== DOMON domain-containing protein (APZ42_013183) in Daphnia magna ==

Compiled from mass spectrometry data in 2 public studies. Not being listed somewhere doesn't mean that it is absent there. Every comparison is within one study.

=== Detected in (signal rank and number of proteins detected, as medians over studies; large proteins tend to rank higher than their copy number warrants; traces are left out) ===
- whole body: rank 96 of 4400 (1 study)
- gut: rank 260 of 5000 (1 study)
- whole organism: rank 1600 of 2300 (1 study)